Caenorhabditis elegans henn-1 Small RNA 2'-O-methyltransferase

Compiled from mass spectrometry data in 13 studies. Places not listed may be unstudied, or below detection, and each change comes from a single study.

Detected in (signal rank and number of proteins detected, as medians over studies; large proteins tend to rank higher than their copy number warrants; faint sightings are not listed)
• whole organism  #2600 of 4800 (4 studies, 2000 to 2700)
• whole animal  #2900 of 5500 (2 studies, 2700 to 3000)
• young adult  #3000 of 5400 (1 study)
• whole body  #3100 of 5200 (4 studies, 2900 to 3600)
• L4 larva  #4000 of 6000 (1 study)

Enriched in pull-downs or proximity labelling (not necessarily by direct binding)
• UNC-45-miniTurbo proximity labelling vs UNC-45-FLAG negative control — streptavidin pull-downs from young adult Caenorhabditis elegans with transgenes expressed in body wall muscle — quantified only in UNC-45 miniTurbo (n=5)
• UNC-45-miniTurbo proximity labelling vs muscle cytosolic TurboID — streptavidin pull-downs from young adult Caenorhabditis elegans with transgenes expressed in body wall muscle — quantified only in UNC-45 miniTurbo (n=5)